**Homo sapiens Transient receptor potential cation channel subfamily M member 4 (TRPM4)**

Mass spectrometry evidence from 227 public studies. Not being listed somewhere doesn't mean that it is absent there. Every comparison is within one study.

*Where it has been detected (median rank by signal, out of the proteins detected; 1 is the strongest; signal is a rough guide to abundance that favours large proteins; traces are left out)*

  intestinal organoid monolayers (Homo sapiens with microbial community): rank 560 of 6300 (1 study)
  colon goblet cells: rank 840 of 6800 (1 study)
  intestine: rank 580 of 2600 (1 study)
  A549-ACE2 cells (Homo sapiens with Severe acute respiratory syndrome coronavirus 2): rank 1200 of 5700 (1 study)
  prostate tumor orthograft (Homo sapiens with Mus musculus): rank 970 of 3000 (1 study)
  N/TERT-1 keratinocytes: rank 1500 of 6900 (1 study)
  colon organoids: rank 1300 of 5400 (2 studies, 920 to 1800)
  transplanted colon organoids: rank 1300 of 4700 (1 study)
  iPSC-derived midbrain progenitor cells: rank 1500 of 6700 (1 study)
  colon mucosa: rank 1200 of 3700 (4 studies, 980 to 1600)
  urothelial cells: rank 1900 of 7500 (1 study)
  urothelial cells (Homo sapiens with BK polyomavirus): rank 1900 of 7500 (1 study)
  colorectal adenoma: rank 1600 of 5200 (2 studies, 1300 to 1900)
  gingival fibroblasts (Homo sapiens with Human alphaherpesvirus 1): rank 1600 of 5200 (1 study)
  colon: rank 1500 of 4400 (5 studies, 1100 to 2600)
  A549-ACE2 cells: rank 1700 of 5700 (1 study)
  hepatic stellate cells: rank 1900 of 6400 (1 study)
  enteroids: rank 1900 of 6300 (1 study)
  jejunal mucosa: rank 1900 of 6400 (1 study)
  proximal tubular epithelial cells: rank 2100 of 6400 (1 study)
  Hs 578T cells: rank 2000 of 5800 (1 study)
  organotypic epidermis: rank 2200 of 6700 (1 study)
  jejunal enteroids: rank 2200 of 6700 (1 study)
  jejunal enterocytes: rank 2100 of 6200 (1 study)
  22Rv1 cells: rank 2000 of 5600 (4 studies, 1600 to 3300)
  BxPC-3 cells: rank 1600 of 3400 (2 studies)
  RT-112 cells: rank 1400 of 2600 (1 study)
  pancreas: rank 2200 of 6200 (1 study)
  intestinal epithelial cell monolayers: rank 2100 of 5500 (1 study)
  bile duct: rank 2000 of 4600 (1 study)
  MRC-5 cells: rank 2300 of 5900 (1 study)
  LNCaP cells: rank 2300 of 6000 (3 studies, 1400 to 3000)
  skin: rank 2200 of 5200 (3 studies, 2000 to 3500)
  prostate cancer cells: rank 3100 of 9600 (1 study)
  BT-474 cells: rank 2800 of 7700 (2 studies, 2800 to 2900)
  MRC-5 cells (Homo sapiens with Simian adenovirus Y25 with Severe acute respiratory syndrome coronavirus 2): rank 2500 of 5900 (1 study)
  LNCaP AI cells: rank 2700 of 6700 (1 study)
  Tig120 fibroblasts: rank 2000 of 3500 (1 study)
  Ewing sarcoma cells: rank 2800 of 7300 (1 study)
  BT-20 cells: rank 3000 of 8100 (1 study)
  LPS141 cells: rank 2700 of 6600 (1 study)
  valve interstitial cells: rank 2900 of 7600 (1 study)
  kidney cortex: rank 2700 of 6200 (1 study)
  tumor: rank 2800 of 6200 (1 study)
  renal proximal tubular epithelial cells: rank 3100 of 7500 (1 study)
  renal proximal tubular epithelial cells (Homo sapiens with BK polyomavirus): rank 3100 of 7500 (1 study)
  D283 Med cells: rank 3500 of 9600 (1 study)
  thoracic aorta: rank 2900 of 6800 (1 study)
  kidney tubular epithelial cells: rank 3500 of 9200 (1 study)
  NCI-H1568 cells: rank 3100 of 7200 (1 study)
  breast tumor: rank 3000 of 6700 (1 study)
  MCF7 and T47D cells: rank 3200 of 7400 (1 study)
  SW1463 cells: rank 3500 of 8600 (1 study)
  iPSC-derived astrocytes: rank 3100 of 6800 (2 studies, 1700 to 4500)
  esophagus: rank 2900 of 5900 (2 studies, 2700 to 3200)
  prostate cancer organoids: rank 3200 of 7100 (1 study)
  cultured adipocytes: rank 3000 of 6000 (1 study)
  fibroblasts: rank 3300 of 7300 (3 studies, 2800 to 4500)
  fibroblasts (Homo sapiens with Murine respirovirus): rank 3400 of 7300 (1 study)
  1321N1 cells: rank 4100 of 11000 (1 study)
  GP2d cells: rank 3300 of 6700 (1 study)
  HFF-1 cells: rank 3400 of 7200 (2 studies, 3000 to 3700)
  keratinocytes: rank 2800 of 4900 (1 study)
  KM12 cells: rank 3300 of 6700 (1 study)
  skin fibroblasts: rank 3300 of 6700 (2 studies, 2800 to 3800)
  patient-derived tumoroids: rank 3300 of 6600 (1 study)
  MCF7 cells: rank 3300 of 6900 (13 studies, middle half 2600 to 4100)
  colorectal tumor: rank 3200 of 6100 (3 studies, 2800 to 3300)
  OE33 cells: rank 3000 of 5500 (1 study)
  bronchial epithelial cells: rank 3000 of 5500 (1 study)
  kidney tubulointerstitium: rank 3500 of 6800 (1 study)
  MDA-MB-468 cells: rank 3500 of 6700 (3 studies, 3200 to 3800)
  PC-3 cells: rank 3500 of 6600 (8 studies, middle half 2800 to 4100)
  LS180 cells: rank 4600 of 11000 (1 study)
  HFF-1 cells (Homo sapiens with Human betaherpesvirus 5): rank 3100 of 5100 (1 study)
  kidney: rank 3500 of 6400 (1 study)
  AGS cells: rank 3500 of 6400 (2 studies, 3200 to 3900)
  head and neck squamous cell carcinoma tumor: rank 4200 of 9200 (1 study)
  bronchial epithelial cells (Homo sapiens with Severe acute respiratory syndrome coronavirus 2): rank 3200 of 5400 (1 study)
  skin organoid epidermis: rank 3700 of 7100 (1 study)
  EGI-1 cells: rank 3400 of 5800 (1 study)
  dermal fibroblasts: rank 3400 of 5800 (6 studies, 2900 to 4600)
  A673 cells: rank 3600 of 6300 (1 study)
  liver sinusoidal endothelial cells: rank 3700 of 6800 (1 study)
  gastric cancer cell lines: rank 4000 of 7500 (1 study)
  colorectal cancer organoids: rank 3700 of 6300 (2 studies, 3100 to 4200)
  SK-BR-3 cells: rank 3500 of 5600 (1 study)
  sperm: rank 3900 of 6800 (2 studies, 2700 to 5000)
  iPSC-derived macrophages: rank 4000 of 7200 (2 studies, 3600 to 4500)
  IMR-90 cells: rank 4100 of 7500 (1 study)
  LS174T cells: rank 3800 of 6000 (1 study)
  Ishikawa cells: rank 4000 of 6800 (1 study)
  Caco-2 cells: rank 3500 of 5200 (1 study)
  astrocytes: rank 3700 of 5600 (1 study)
  SW1990 cells: rank 4100 of 7000 (1 study)
  VCaP cells: rank 4200 of 7100 (1 study)
  A549-hACE2 cells: rank 4000 of 6700 (1 study)
  pancreatic tumor: rank 4500 of 8200 (2 studies, 3700 to 5300)
  bronchial epithelial cells (Homo sapiens with Severe acute respiratory syndrome-related coronavirus): rank 3600 of 5400 (1 study)
  T47D cells: rank 3800 of 5900 (3 studies, 2800 to 4000)
  A549-hACE2 cells (Homo sapiens with Severe acute respiratory syndrome coronavirus 2): rank 4100 of 6700 (1 study)
  NCI-H2030 cells: rank 3900 of 6200 (1 study)
  blood outgrowth endothelial cells: rank 4600 of 8300 (1 study)
  OV231 cells: rank 4300 of 7200 (1 study)
  A375 cells: rank 3700 of 5200 (1 study)
  HFFF-TERT fibroblasts (Homo sapiens with Human betaherpesvirus 5): rank 4000 of 6200 (1 study)
  HEK293 cells: rank 4700 of 8400 (2 studies, 3400 to 6000)
  MDA-MB-231 cells: rank 4600 of 7900 (2 studies, 3600 to 5500)
  mesenchymal stem cells: rank 4100 of 6300 (1 study)
  RCC4 cells: rank 4100 of 6300 (1 study)
  astrocytes (Homo sapiens with Severe acute respiratory syndrome coronavirus 2): rank 3900 of 5600 (1 study)
  U2OS cells: rank 4600 of 8000 (3 studies, 2200 to 5900)
  dermal microvascular endothelial cells: rank 4200 of 6500 (1 study)
  HT-29 cells: rank 5100 of 9400 (2 studies, 4700 to 5500)
  MIA PaCa-2 cells: rank 4100 of 6100 (1 study)
  iPSC-derived cardiomyocytes: rank 5500 of 11000 (1 study)
  HaCaT cells (Homo sapiens with Human alphaherpesvirus 1): rank 4300 of 6600 (1 study)
  lung: rank 5300 of 9800 (2 studies, 4000 to 6500)
  A2780 cells: rank 4600 of 7300 (1 study)
  cholangiocytes: rank 4700 of 7500 (1 study)
  mammary xenograft tumor (Homo sapiens with Mus musculus): rank 5000 of 8300 (1 study)
  HAP1 cells: rank 5000 of 8300 (2 studies, 4600 to 5300)
  ARPE-19 cells: rank 5000 of 8300 (1 study)
  HaCaT cells: rank 5000 of 8400 (3 studies, 4500 to 5400)
  A549 cells (Homo sapiens with Influenza A virus): rank 5200 of 8800 (2 studies, 4900 to 5400)
  liver endothelial cells: rank 5100 of 8400 (1 study)
  HT-1080 cells: rank 5100 of 8500 (2 studies, 5100 to 5200)
  iPSC-derived endothelial cells: rank 4600 of 6700 (1 study)
  K562 cells: rank 4700 of 7000 (2 studies, 3800 to 5600)
  liver metastasis: rank 4800 of 7000 (1 study)
  OVCAR-3 cells: rank 5400 of 8700 (2 studies, 5000 to 5800)
  A549 cells: rank 5200 of 7900 (5 studies, 3800 to 5800)
  MCF10A cells: rank 5000 of 7400 (3 studies, 3800 to 6300)
  SK-MEL-28 cells: rank 6000 of 11000 (1 study)
  cultured cancer cells: rank 5300 of 8300 (1 study)
  metastatic pancreatic ductal adenocarcinoma tumor: rank 4900 of 7000 (1 study)
  HEK293T cells: rank 5400 of 8500 (3 studies, 5200 to 6600)
  KYSE-270 cells: rank 5400 of 8300 (1 study)
  LS1034 cells: rank 5200 of 7900 (1 study)
  cardiac endothelial cells: rank 5500 of 8400 (1 study)
  endothelial colony forming cells: rank 5400 of 8300 (1 study)
  SU.86.86 cells: rank 5500 of 7900 (1 study)
  HCT116 cells: rank 5700 of 8300 (5 studies, 2200 to 5900)
  kidney endothelial cells: rank 5900 of 8500 (1 study)
  foreskin fibroblasts: rank 6200 of 9000 (1 study)

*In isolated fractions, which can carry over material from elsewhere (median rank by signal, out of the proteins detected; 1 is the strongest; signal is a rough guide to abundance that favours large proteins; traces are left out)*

  lung adenocarcinoma cell lines, membranes: rank 260 of 2200 (1 study)
  PC-3 cells, extracellular vesicles: rank 420 of 3600 (1 study)
  LNCaP cells, extracellular vesicles: rank 550 of 3800 (1 study)
  SK-BR-3 cells, membranes: rank 450 of 2500 (1 study)
  A549 cells, early endosomes (Homo sapiens with Influenza A virus): rank 1200 of 7400 (1 study)
  Caco-2 cells, membranes: rank 760 of 2600 (1 study)
  A549 cells, late endosomes (Homo sapiens with Influenza A virus): rank 1300 of 7200 (1 study)
  foreskin fibroblasts, nucleus: rank 1300 of 4500 (1 study)

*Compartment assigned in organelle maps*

  plasma membrane: fibroblasts, U2OS cells, SGBS preadipocytes

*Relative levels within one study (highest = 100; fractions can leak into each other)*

  thyroid cancer cells 100, biliary tract cancer cell lines 68, breast cancer cell lines 62, stomach cancer cell lines 62, down to haematopoietic and lymphoid cancer cell lines 14
  HCC70 cells 100, SK-BR-3 cells 88, HCC1954 cells 81, MCF7 cells 80, down to HCC1187 cells 46
  HCC1419 cells 100, HCC1143 cells 65, T47D cells 58, BT-20 cells 45, down to CAL-51 cells 30
  MDA-MB-453 cells 100, SUM185PE cells 78, MDA-MB-468 cells 57, HCC2157 cells 50, down to HCC1599 cells 34
  COG-LL-355h cells 100, COG-LL-402h cells 16, PF-382 cells 15, ALL-SIL cells 11, down to Kasumi-2 cells 8

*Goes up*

  human A431 epidermoid carcinoma cells; gefitinib (48 h) vs untreated, both with control siRNA: 1.5× (n=3)
  human ASC/TERT1 adipose-derived mesenchymal stem cells carrying an empty vector; osteogenic induction for 14 days vs growth medium (day 0), mock control cells: 1.8× (n=3)
  surgically resected breast tissue from patients with triple-negative breast cancer; triple-negative breast tumor vs matched adjacent non-tumor tissue: 1.6× (n=9)
  embryoid bodies differentiated from human HS980 embryonic stem cells vs human HS980 embryonic stem cells; embryoid body differentiation vs undifferentiated stem cells: 1.5× (n=3)
  microdissected parenchymal regions of pancreas from pancreatic ductal adenocarcinoma patients; neoplastic parenchyma vs histologically healthy acinar parenchyma: 4× (n=9)
  human GSC456 glioblastoma stem cells; YRDC knockdown vs control knockdown, both in high threonine medium: 1.4× (n=4)
  human HAP1 cells; NUP58 hypomorphic mutant clones vs empty vector control, both early passage: 1.6× (n=3)
  human HCC827 lung adenocarcinoma cells; gefitinib-resistant HCC827/GR vs parental HCC827: 1.9× (n=3)
  human HEK293 cells; SDHA knockout vs control: 2.8× (n=3)
  human HFFF-TERT fibroblasts; MG132 (from 2 h after infection) vs no MG132, in vaccinia virus infection at 12 h: 1.4× (n=3)
  human HT-1080 cells; PSTK knockout vs wild type: 3.3× (n=5)
  human HT29 colorectal cancer cells; PHD2 and GSTP1 double knockout vs control: 1.5× (n=3)
  NP-40-soluble fraction of human IMR90 lung fibroblasts; replicative senescent vs proliferative, both ATP-supplemented: 1.6× (n=4)
  induced hepatocytes differentiated from human iPSCs in culture vs human induced pluripotent stem cells; induced hepatocytes vs iPSCs, both control: 2.3× (n=5)
  human hiPSC-derived Ngn2-induced neurons vs human hiPSCs; Ngn2-induced neurons (18 days) vs hiPSCs: 9× (n=2)
  H9 human embryonic stem cells differentiating into induced neurons by NGN2 induction; day 2 vs day 0 of neuronal differentiation: 1.4× (n=2)
  H9 human embryonic stem cells differentiating into induced neurons by NGN2 induction; day 4 vs day 0 of neuronal differentiation: 9.1× (n=2)
  H9 human embryonic stem cells differentiating into induced neurons by NGN2 induction; day 6 vs day 0 of neuronal differentiation: 8.4× (n=2)
  H9 human embryonic stem cells differentiating into induced neurons by NGN2 induction; day 8 vs day 0 of neuronal differentiation: 7.9× (n=2); this study has 2 more such comparisons
  human iPSC-derived cells carrying doxycycline-inducible NGN2, cultured feeder-free; day 7 of neuronal induction vs undifferentiated iPSCs: quantified only in Day 7 neurons (n=3)
  human iPSC-derived cells carrying doxycycline-inducible NGN2, cultured feeder-free; day 14 of neuronal induction vs undifferentiated iPSCs: quantified only in Day 14 neurons (n=3)
  human iPSC-derived cardiomyocytes; day 60 vs day 5 of maturation, wild type: 4.6× (n=3)
  human iPSC-derived cardiomyocytes; day 60 vs day 5 of maturation, cTnC D65A mutant: 11× (n=3)
  human induced pluripotent stem cells differentiated into keratinocytes in culture; day 17 of differentiation vs day 0: 8.6× (n=5)
  human KOLF2.1J iPSCs differentiated into neurons in culture; day 3 of neuronal differentiation vs undifferentiated iPSCs: 2.7× (n=5)
  human KOLF2.1J iPSCs differentiated into neurons in culture; day 7 of neuronal differentiation vs undifferentiated iPSCs: 4.2× (n=5)
  human KOLF2.1J iPSCs differentiated into neurons in culture; day 10 of neuronal differentiation vs undifferentiated iPSCs: 3.9× (n=5)
  human KOLF2.1J iPSCs differentiated into neurons in culture; day 14 of neuronal differentiation vs undifferentiated iPSCs: 4.3× (n=5); this study has 2 more such comparisons
  human Ff-I01 iPSCs differentiated into hepatocyte-like cells in 2D culture; day 11 of differentiation vs day 0 iPSCs: 2.4× (n=3)
  human Ff-I01 iPSCs differentiated into hepatocyte-like cells in 2D culture; day 13 of differentiation vs day 0 iPSCs: 3.3× (n=3)
  human jejunal enteroids derived from adult stem cells; basal-out suspension culture vs Matrigel culture, both in differentiation medium for 6 days: 2.7× (n=4)
  lysosomes isolated by Lyso-IP from human K562 CRISPRi cells (total lysosomal extract); MYLIP knockdown vs non-targeting control: 1.3× (n=3)
  lysosomes isolated by Lyso-IP from human K562 CRISPRi cells (total lysosomal extract); ATP6V1E1 knockdown vs non-targeting control: 1.4× (n=3)
  human LNCaP cells grown in charcoal-stripped serum medium; 10 nM R1881 vs ethanol vehicle: 1.5× (n=3)
  human MCF7 breast cancer cells; long-term estrogen deprivation vs parental regular medium: 1.5× (n=3)
  human MDA-MB-231 breast cancer cells; palbociclib (7 days) vs DMSO, in serum-containing medium: 2.2× (n=2)
  human MDA-MB-231 breast cancer cells; palbociclib (7 days) vs DMSO, serum-free medium for the last 24 h: 2× (n=3)
  human PC3 prostate cancer cells vs human RWPE-1 benign prostate epithelial cells; PC3 prostate cancer cells vs benign RWPE-1 cells, both in MEM: 3× (n=3)
  human PC3 cells; compound T (48 h) vs DMSO: 1.6× (n=3)
  human SH-SY5Y neuroblastoma cells; differentiated vs undifferentiated, wild type: quantified only in Diff WT (n=3)
  human SH-SY5Y neuroblastoma cells; differentiation for 10 days vs undifferentiated, wild type: 1.9× (n=3)
  skin tape strips from adults with moderate-to-severe atopic dermatitis, abrocitinib arm; abrocitinib 4 weeks vs before treatment, lesional skin: 1.7× (n=11)
  human naive pluripotent stem cells differentiated in 2D culture toward trophectoderm; 2% DMSO vs N2B27 medium without DMSO: 2.1×
  human U251 glioblastoma cells under continuous temozolomide treatment; temozolomide for 3 days vs untreated: 1.6× (n=5)
  human VCaP prostate cancer cells after 2 days in hormone-deprived medium; 1 nM R1881 for 28 h vs DMSO: 1.5× (n=3)
  human WI-38 fibroblast cells; aging vs control: 2.1×

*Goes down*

  primary normal human bronchial epithelial cells (NHBE) grown in culture; DZNep vs vehicle, mock-infected: 1.6× (n=6)
  extracellular vesicles isolated from the interstitium of human colon tissue; colon tumour vs non-tumour mucosa: 3.4× (n=10)
  formalin-fixed paraffin-embedded tissue from colorectal cancer patients; primary colorectal cancer tumour vs normal colon tissue: 3.6× (n=16)
  colon tissue of patients with metastatic colorectal cancer; primary colorectal carcinoma vs normal adjacent mucosa: 3.6× (n=4)
  colon tissue from colorectal cancer patients; colorectal cancer tumor vs adjacent normal tissue: 2.4× (n=45)
  colon mucosa from surgical resections of humans; inflamed Crohn's disease vs non-IBD control: 2.2× (n=8)
  colorectal carcinoma tissue vs colorectal adenoma tissue; colorectal cancer vs adenoma: 2.4× (n=30)
  cultured human cells; FBL knockdown vs scrambled control, 96 h: 1.3× (n=3)
  laser-microdissected epithelial cells from human fallopian tube lesions and high-grade serous carcinoma; invasive carcinoma vs FOXJ1-negative epithelium: 1.9× (n=6)
  human HCT116 colorectal cancer cells; BRG1 knockout after 8 months vs early time point: 1.3× (n=2)
  human HEK293 cells; AOX expression in COX6B1 knockout vs COX6B1 knockout: 1.7× (n=3)
  human HEK293 wild-type cells; hypoxia (1% O2, 1 week) vs normoxia (21% O2): quantified only in Normoxia (n=3)
  human HEK293T cells; chronic heat stress 39 °C for 1 day vs 37 °C, wild type: 3.2× (n=3)
  human HT-29 colorectal adenocarcinoma cells; 25 µM mitragynine (24 h) vs DMSO vehicle: 2.1× (n=5)
  human HT-29 colorectal adenocarcinoma cells; 50 µM mitragynine (24 h) vs DMSO vehicle: 2.4× (n=5)
  proliferative early-passage human IMR90 lung fibroblasts; DMAG-17 (3 days) vs untreated: 1.8× (n=3)
  human induced pluripotent stem cells 201B7 vs human dermal fibroblasts HDF1388 in culture; iPSC 201B7 vs parental dermal fibroblasts: 5.7× (n=3)
  intestinal biopsies (ileum or colon) from newly diagnosed, treatment-naive patients and healthy controls; Crohn's disease vs healthy control: 2.6× (n=67)
  immortalized human KM155C25 skeletal muscle satellite cells; differentiation day 2 (48 h) vs proliferating myoblasts (day -1): 1.4× (n=3)
  immortalized human KM155C25 skeletal muscle satellite cells; differentiation day 3 (72 h) vs proliferating myoblasts (day -1): 1.3× (n=3)
  immortalized human KM155C25 skeletal muscle satellite cells; differentiation day 4 (96 h) vs proliferating myoblasts (day -1): 1.5× (n=3)
  liver tissue of patients with metastatic colorectal cancer vs colon tissue of patients with metastatic colorectal cancer; liver metastasis vs normal adjacent colon mucosa: 4.3× (n=4)
  membrane proteins from human lung adenocarcinoma cell lines; CL1-5 cell line vs CL1-0 cell line: 3.9× (n=3)
  early-stage non-small cell lung cancer tumours; large cell neuroendocrine carcinoma vs adenocarcinoma: 1.7× (n=10)
  human OE33 oesophageal adenocarcinoma cells; radioresistant OE33R vs parental radiosensitive OE33P: 1.5× (n=4)
  human PSN1 pancreatic cancer cells; JNJ-64619178 plus indisulam (96 h) vs DMSO: 1.9× (n=8)
  in vitro differentiated human SGBS adipocytes; rosiglitazone vs DMSO (8 days): 1.9× (n=3)
  in vitro differentiated human SGBS adipocytes; 10 µM TBBPS vs DMSO (8 days): 1.7× (n=4)
  in vitro differentiated human SGBS adipocytes; 10 µM TCBPS vs DMSO (8 days): 2.3× (n=4)
  human U251 glioblastoma cells under continuous temozolomide treatment; temozolomide for 21 days vs untreated: 1.6× (n=5)

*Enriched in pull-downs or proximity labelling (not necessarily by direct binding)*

  cell surface of human 293T cells; biotinylated glycoproteins vs non-biotinylated background, parental cells: 34× (n=4)
  anti-galectin-9 immunoprecipitates from human monocyte-derived dendritic cells vs anti-IgG isotype control immunoprecipitates from human monocyte-derived dendritic cells; galectin-9 IP vs isotype IgG IP: quantified only in Gal9 IP (n=3)
  streptavidin pull-downs of biotinylated proteins from human MRC-5/hTERT lung fibroblasts expressing TurboID fusions; TYK2-TurboID vs TurboID-GFP-NES, no IFN-α2: quantified only in TYK2 0 min (n=3)
  streptavidin pull-downs of biotinylated proteins from human MRC-5/hTERT lung fibroblasts expressing TurboID fusions; TYK2-TurboID vs TurboID-GFP-NES, both with IFN-α2 for 20 min: quantified only in TYK2 20 min (n=3)
  streptavidin pull-downs of biotinylated proteins from human MRC-5/hTERT lung fibroblasts expressing TurboID fusions; TYK2-TurboID vs TurboID-GFP-NES, both with IFN-α2 for 120 min: quantified only in TYK2 120 min (n=3)

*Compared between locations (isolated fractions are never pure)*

  Homo sapiens; blood outgrowth endothelial cells vs umbilical vein endothelial cells, both untreated: 2.8× higher (n=3)
  washed milk fat globules from human breast milk; milk fat globule membrane fraction vs intact milk fat globules: 10× higher (n=12)
  cortical brain tissue of healthy adult humans; isolated cerebral vessels vs bulk cortical tissue: 12× higher (n=4)
  Homo sapiens foreskin fibroblasts; nuclear vs cytoplasmic fraction, mock-infected: 24× higher (n=3)
  Homo sapiens; hepatic stellate cells vs hepatocytes: quantified only in Stellate cells (n=3)

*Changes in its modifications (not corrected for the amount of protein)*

  S1103 phosphorylation (Q8TD43): human cardiac myocytes (HCM) in culture; 10% serum (10 min) vs untreated: 1.6× higher (n=4)
  S1103 phosphorylation (Q8TD43): human ML-1 cells; 10% serum (10 min) vs untreated: 7.6× higher (n=4)
  S1103 phosphorylation (Q8TD43): human OE19 oesophageal adenocarcinoma cells; lapatinib (24 h) vs DMSO: 2.2× lower (n=3)
  S1103 phosphorylation (Q8TD43): human OVCAR5 ovarian cancer cells; cisplatin for 24 h vs untreated, V5 control cells: quantified only in V5 untreated (n=4)
  T33 phosphorylation (Q8TD43): human cardiac myocytes (HCM) in culture; 10% serum (10 min) vs untreated: 3.3× lower (n=4)